cct4 (T-complex protein 1 subunit delta), Schizosaccharomyces pombe [P50999]

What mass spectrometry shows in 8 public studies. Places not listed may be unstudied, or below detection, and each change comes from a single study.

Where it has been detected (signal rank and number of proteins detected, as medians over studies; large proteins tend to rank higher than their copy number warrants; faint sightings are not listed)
cultured cells  #370 of 1800 (4 studies, 340 to 430)

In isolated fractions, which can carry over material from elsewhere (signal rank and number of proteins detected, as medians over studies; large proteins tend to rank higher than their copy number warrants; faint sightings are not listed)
cultured cells, culture medium  #240 of 2800 (1 study)

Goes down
phosphate-free medium for 8 h vs before starvation [Schizosaccharomyces pombe whole-cell lysates]: 1.4x
phosphate-free medium for 12 h vs before starvation [Schizosaccharomyces pombe whole-cell lysates]: 1.6x
phosphate-free medium for 24 h vs before starvation [Schizosaccharomyces pombe whole-cell lysates]: 1.9x

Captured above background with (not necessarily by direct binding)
Hap2-GFP pull-down vs untagged control [anti-GFP pull-downs from fission yeast cells]: 2.2x (n=3)
Epe1ΔN150-GFP pull-down vs untagged control [anti-GFP pull-downs from Schizosaccharomyces pombe cells]: 3.2x (n=3)